## Abcd3 – ATP-binding cassette sub-family D member 3, Rattus norvegicus

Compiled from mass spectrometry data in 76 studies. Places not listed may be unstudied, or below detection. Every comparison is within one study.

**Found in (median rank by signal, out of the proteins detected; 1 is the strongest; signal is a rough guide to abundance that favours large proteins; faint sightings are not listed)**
• kidney tubules [rank 580 of 5900 (1 study)]
• INS-1 cells [rank 690 of 5000 (1 study)]
• INS-1 832/13 cells [rank 580 of 3200 (1 study)]
• glomerulus [rank 890 of 6200 (1 study)]
• cultured neuronal cells [rank 930 of 6300 (1 study)]
• frontal cortex [rank 910 of 5800 (2 studies, 140 to 1700)]
• liver [rank 700 of 3300 (13 studies, middle half 570 to 800)]
• primary hepatocytes [rank 580 of 2200 (1 study)]
• prostate [rank 780 of 3900 (1 study)]
• kidney [rank 950 of 4000 (6 studies, 720 to 1500)]
• spinal cord [rank 1100 of 4900 (3 studies, 1000 to 1600)]
• lateral septum [rank 980 of 3800 (1 study)]
• liver microtissues [rank 470 of 880 (1 study)]
• INS-1E cells [rank 1300 of 6300 (2 studies, 880 to 1700)]
• oligodendrocyte precursor cells [rank 1000 of 3400 (1 study)]
• cortical neurons [rank 1300 of 4700 (1 study)]
• PC12 cells [rank 1100 of 3600 (1 study)]
• trigeminal ganglion [rank 1400 of 4800 (1 study)]
• astrocytes [rank 1200 of 3700 (1 study)]
• R28 cells [rank 1400 of 4200 (1 study)]
• testis [rank 1200 of 3000 (4 studies, 920 to 2400)]
• cardiomyocytes [rank 1400 of 4200 (2 studies, 1100 to 1800)]
• neurointermediate lobe of pituitary [rank 2000 of 7400 (2 studies, 1200 to 2700)]
• left ventricle [rank 1800 of 5400 (1 study)]
• biotube graft [rank 1000 of 1600 (1 study)]
• cerebellar white matter [rank 1900 of 4900 (1 study)]
• Sertoli cells [rank 1800 of 4400 (1 study)]
• heart ventricle [rank 1300 of 2100 (1 study)]
• hippocampus [rank 2000 of 4800 (7 studies, 1400 to 3600)]
• right ventricle [rank 2200 of 5300 (1 study)]
• heart [rank 2000 of 4300 (8 studies, middle half 1200 to 2400)]
• cerebellum molecular layer [rank 2200 of 5100 (1 study)]
• primitive heart tube [rank 2700 of 7100 (1 study)]
• brain [rank 1700 of 2800 (5 studies, 1500 to 2600)]
• atrial cardiomyocytes [rank 2200 of 4400 (1 study)]
• heart left ventricle [rank 2100 of 3400 (3 studies, 1200 to 2600)]
• medial amygdala [rank 2400 of 4500 (1 study)]
• lung [rank 2600 of 5100 (3 studies, 1300 to 2800)]
• cardiac fibroblasts [rank 1900 of 2800 (1 study)]
• NR8383 cells [rank 2900 of 6000 (1 study)]
• RCS cells [rank 2200 of 3400 (1 study)]
• neocortex [rank 2200 of 3300 (1 study)]
• heart primordium [rank 3300 of 7200 (1 study)]
• right atrium [rank 2900 of 5700 (1 study)]
• thymus [rank 2500 of 3800 (1 study)]
• left atrium [rank 3100 of 5600 (1 study)]
• bone marrow mesenchymal stromal cells [rank 3700 of 7300 (1 study)]
• submandibular gland [rank 3100 of 4700 (1 study)]

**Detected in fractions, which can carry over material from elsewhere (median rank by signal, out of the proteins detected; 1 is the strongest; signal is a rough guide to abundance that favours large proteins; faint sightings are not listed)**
• L6 myoblasts, membranes [rank 220 of 6200 (1 study)]
• spermatids, manchette [rank 170 of 1700 (1 study)]
• INS-1E cells, membranes [rank 730 of 9300 (1 study)]
• liver, microsomes [rank 730 of 5400 (1 study)]
• frontal cortex, synaptosomes [rank 940 of 6700 (1 study)]
• INS-1E cells, nucleus [rank 1700 of 9300 (1 study)]

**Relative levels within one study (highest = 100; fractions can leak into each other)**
• left ventricle 100, right ventricle 71, right atrium 44, left atrium 37
• liver 100, kidney 86, testis 41, lung 23, down to skeletal muscle 2
• kidney 100, testis 50, lung 36
• fractions of INS-1E cells: membranes 100, nucleus 45, whole 38

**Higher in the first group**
• angiotumoroids of primary rat breast tumor cells co-cultured with adipose-derived microvascular fragments in low-attachment culture vs spheroids of rat adipose-derived microvascular fragments grown in low-attachment culture; angiotumoroid (tumor cells plus microvascular fragments) vs microvascular fragment spheroid: 1.5-fold (n=4)

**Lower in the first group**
• membrane-enriched fraction of rat L6 myoblast cell line differentiated into myotubes; 3 days of differentiation vs undifferentiated myoblasts: 1.7-fold (n=3)
• membrane-enriched fraction of rat L6 myoblast cell line differentiated into myotubes; 7-day myotubes vs undifferentiated myoblasts: 2-fold (n=3)
• rat RCS chondrosarcoma cells; Torin1 vs untreated, Fam134a/b/c triple knockout: 1.7-fold (n=4)

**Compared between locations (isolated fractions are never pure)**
• Rattus norvegicus; brain vs liver: 2.6-fold lower (n=3)
• Rattus norvegicus INS-1E cells; membrane fraction vs total lysate: 2.2-fold higher (n=3)
• Rattus norvegicus; kidney vs lung: 4.1-fold higher (n=8, technical repeats)
• Rattus norvegicus; tubules vs glomeruli, after ex vivo perifusion: 2.2-fold higher (n=3)
• heart tissue of rats; left atrium vs left ventricle: 2.7-fold lower (n=3)
• Rattus norvegicus; liver vs brain: 4.5-fold higher (n=8, technical repeats)
• Rattus norvegicus; lung vs kidney: 2.8-fold lower (n=4)
• heart tissue of rats; right atrium vs right ventricle: 1.6-fold lower (n=3)
• Rattus norvegicus; testis vs liver, both fresh frozen: 4-fold lower (n=4)
• Rattus norvegicus; testis vs kidney: 1.9-fold lower (n=4)